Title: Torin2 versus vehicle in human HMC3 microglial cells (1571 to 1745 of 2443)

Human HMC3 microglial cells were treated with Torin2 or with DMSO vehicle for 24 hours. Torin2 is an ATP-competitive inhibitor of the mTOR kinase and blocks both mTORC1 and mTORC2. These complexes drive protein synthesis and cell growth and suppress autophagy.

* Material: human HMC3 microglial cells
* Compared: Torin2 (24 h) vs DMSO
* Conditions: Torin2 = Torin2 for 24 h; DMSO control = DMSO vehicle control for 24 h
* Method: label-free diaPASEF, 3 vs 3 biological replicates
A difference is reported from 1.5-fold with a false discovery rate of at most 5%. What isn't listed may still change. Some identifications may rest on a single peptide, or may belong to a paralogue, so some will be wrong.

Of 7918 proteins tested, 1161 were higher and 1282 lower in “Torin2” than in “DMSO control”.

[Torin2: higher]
Gene name	Factor	Same direction in	q
MRPL42	1.7×	3/3	7e-05
RP2	1.7×	3/3	2e-05
TMEM126B	1.7×	3/3	7e-05
DENND4A	1.7×	3/3	0.01
ECI2	1.7×	3/3	1e-05
CD63	1.7×	3/3	0.0002
ERGIC2	1.7×	3/3	0.0002
C2orf69	1.7×	3/3	0.02
PRNP	1.7×	3/3	0.0005
ZBTB20	1.7×	3/3	0.02
PTGES2	1.7×	3/3	7e-05
MACROD1	1.7×	3/3	0.0009
ALDH4A1	1.7×	3/3	7e-05
CCP110	1.7×	3/3	0.04
MAP3K4	1.7×	3/3	0.0005
CCDC9	1.7×	3/3	3e-05
PRDM4	1.7×	3/3	0.04
RABL3	1.7×	3/3	9e-05
TRPM7	1.7×	3/3	0.0005
ETHE1	1.7×	3/3	2e-05
HACL1	1.7×	3/3	8e-05
LAMTOR3	1.7×	3/3	4e-05
CCNL1	1.7×	3/3	0.01
SDE2	1.7×	3/3	0.001
MRPL40	1.7×	3/3	0.0001
ERAL1	1.7×	3/3	0.0002
EXTL2	1.7×	3/3	0.0009
SCO2	1.7×	3/3	0.0002
MRPS10	1.7×	3/3	0.002
SFT2D3	1.7×	3/3	0.0002
PHF20L1	1.7×	3/3	0.001
NUP35	1.7×	3/3	2e-05
ATP1B1	1.7×	3/3	2e-05
CNPY3	1.7×	3/3	6e-05
HACD3	1.7×	3/3	5e-05
SNU13	1.6×	3/3	3e-05
ST6GAL2	1.6×	3/3	0.01
LEMD2	1.6×	3/3	1e-05
PIGN	1.6×	3/3	0.01
DGUOK	1.6×	3/3	0.0006
RPIA	1.6×	3/3	0.003
PDXDC1	1.6×	3/3	0.0001
ZNF512	1.6×	3/3	0.0003
OGFOD3	1.6×	3/3	0.0002
CARD19	1.6×	3/3	0.0001
GGA2	1.6×	3/3	0.01
ZDHHC13	1.6×	3/3	0.0001
MRPL32	1.6×	3/3	0.0002
POR	1.6×	3/3	2e-05
MBP	1.6×	3/3	0.03
PCYOX1	1.6×	3/3	4e-05
NDUFA7	1.6×	3/3	4e-05
FMNL3/FMNL2	1.6×	3/3	0.0004
MRPL43	1.6×	3/3	6e-05
PRDX3	1.6×	3/3	2e-05
ELMOD2	1.6×	3/3	0.002
ACO2	1.6×	3/3	1e-05
RAB3D/RAB3B	1.6×	3/3	0.0001
GATD3	1.6×	3/3	5e-05
RAP1A	1.6×	3/3	3e-05
ATL3	1.6×	3/3	7e-05
EMC6	1.6×	3/3	0.002
TMEM209	1.6×	3/3	9e-05
ITGB3	1.6×	3/3	5e-05
TMEM30A	1.6×	3/3	4e-05
SAFB	1.6×	3/3	2e-05
MRPS27	1.6×	3/3	3e-05
MDH2	1.6×	3/3	1e-05
NDUFS1	1.6×	3/3	2e-05
NXT2/NXT1	1.6×	3/3	0.001
IGF2BP3/IGF2BP1/IGF2BP2	1.6×	3/3	0.0006
ATP1A1/ATP1A3/ATP4A/…	1.6×	3/3	3e-05
CS	1.6×	3/3	4e-05
HMGA1	1.6×	3/3	4e-05
LCLAT1	1.6×	3/3	0.0002
COA6	1.6×	3/3	0.0006
NT5DC3	1.6×	3/3	0.003
MBTPS1	1.6×	3/3	0.0003
B3GALT6	1.6×	3/3	0.004
CLN8	1.6×	3/3	0.009
BDH1	1.6×	3/3	0.001
RBMX/RBMXL1	1.6×	3/3	2e-05
TARS2	1.6×	3/3	0.0001
BCKDHA	1.6×	3/3	9e-05
BAD	1.6×	3/3	5e-05
SURF6	1.6×	3/3	0.008
MRPL37	1.6×	3/3	4e-05

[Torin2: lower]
Gene	Factor	Same direction in	q
TCP11L1	1.7×	3/3	0.006
TSSC4	1.7×	3/3	0.0006
TAX1BP3	1.7×	3/3	0.0005
TSR1	1.7×	3/3	0.0001
PRC1	1.7×	3/3	3e-05
DYNLRB1	1.7×	3/3	2e-05
CBS	1.7×	3/3	0.008
PPP2R5A	1.7×	3/3	0.03
SETX	1.7×	3/3	0.01
PLS1	1.7×	3/3	0.002
GTF3C6	1.7×	3/3	0.03
PPM1B/PPM1A	1.7×	3/3	0.007
RPS6KA4	1.7×	3/3	0.001
SET	1.7×	3/3	4e-05
APOBEC3C	1.7×	3/3	0.002
MED7	1.7×	3/3	0.0003
TRIM11	1.7×	3/3	0.009
AK1	1.7×	3/3	2e-05
C5orf22	1.7×	3/3	0.03
ALMS1	1.7×	3/3	0.003
APC	1.7×	3/3	0.006
TPRKB	1.7×	3/3	0.02
MPP1	1.7×	3/3	0.03
SNX3	1.7×	3/3	8e-05
PPIL4	1.7×	3/3	0.0002
FANCA	1.7×	3/3	0.01
LRRC7/ERBIN	1.7×	3/3	0.0003
PDE1C	1.7×	3/3	0.004
ZC3H15	1.7×	3/3	6e-05
CSRP1	1.7×	3/3	1e-05
DNAJC9	1.7×	3/3	9e-05
ZNF318	1.7×	3/3	0.0002
ARFGAP3	1.7×	3/3	0.0002
MSH6	1.7×	3/3	0.0003
PCDHGA11	1.7×	3/3	0.03
PAK4	1.7×	3/3	0.002
ICE1	1.7×	3/3	0.0002
NCAPG2	1.7×	3/3	0.0006
EIF4EBP1	1.7×	3/3	0.003
ZFC3H1	1.7×	3/3	0.002
MVP	1.7×	3/3	3e-05
POLD3	1.7×	3/3	0.0008
TJP1	1.7×	3/3	3e-05
HGH1	1.7×	3/3	0.0003
GABPB1	1.7×	3/3	0.03
DSP	1.7×	3/3	0.0002
FANCI	1.7×	3/3	0.002
NUTF2	1.7×	3/3	2e-05
NASP	1.7×	3/3	0.0004
RAD9A	1.7×	3/3	0.04
FAH	1.7×	3/3	0.006
GSK3A/GSK3B	1.7×	3/3	0.02
PIAS1	1.7×	3/3	0.01
SUPT3H	1.7×	3/3	0.002
SRGN	1.7×	3/3	0.0004
DUSP3	1.7×	3/3	5e-05
RBM26	1.7×	3/3	0.0004
ENAH	1.7×	3/3	0.0003
LPP	1.7×	3/3	3e-05
RBM27	1.7×	3/3	0.0001
SECISBP2L	1.7×	3/3	0.01
MED1	1.7×	3/3	0.0003
DCAF12L1	1.7×	3/3	0.004
MED6	1.7×	3/3	0.001
FPGS	1.7×	3/3	0.003
GCFC2	1.7×	3/3	0.004
SMTN	1.7×	3/3	6e-05
DENR	1.7×	3/3	0.0003
CDK7	1.7×	3/3	0.01
TADA2A	1.7×	3/3	0.01
SH2D4A	1.7×	3/3	0.002
S100A16	1.7×	3/3	0.0003
SEC24A	1.7×	3/3	0.0004
SMG6	1.7×	3/3	0.02
PFDN1	1.7×	3/3	0.0005
COMMD9	1.7×	3/3	4e-05
LAMC3	1.7×	3/3	0.001
BGN	1.7×	3/3	0.0002
NAB2	1.7×	3/3	0.009
PIP4K2C	1.7×	3/3	0.002
MED19	1.7×	3/3	0.002
MED16	1.7×	3/3	0.0004
CCNT1	1.7×	3/3	0.001
FNBP1L	1.7×	3/3	0.008
BCAR1	1.7×	3/3	0.004
MRTFB	1.7×	3/3	0.03
GRK6	1.7×	3/3	0.0006
EIF4G1	1.7×	3/3	3e-05